## Uncharacterized protein (FBN3), Gallus gallus

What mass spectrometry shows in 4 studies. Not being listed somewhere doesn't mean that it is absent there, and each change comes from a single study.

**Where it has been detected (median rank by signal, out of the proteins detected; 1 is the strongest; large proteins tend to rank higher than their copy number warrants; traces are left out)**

• bursa of Fabricius (Gallus gallus with Reticuloendotheliosis virus): #580 of 5600 (1 study)
• midbrain: #820 of 5800 (1 study)
• chondrogenic micromass culture: #2900 of 5900 (1 study)

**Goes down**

• day 15 vs day 1 of chondrogenic culture [chondrogenic micromass cultures from chicken embryonic limb bud chondroprogenitor cells]: 5.8x (n=3)

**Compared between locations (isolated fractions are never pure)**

• migrasomes (collagen) vs cell body [Gallus gallus embryo cells]: 3.1x higher (n=3)
• migrasomes (trypsin) vs cell body [Gallus gallus embryo cells]: 2.6x higher (n=2)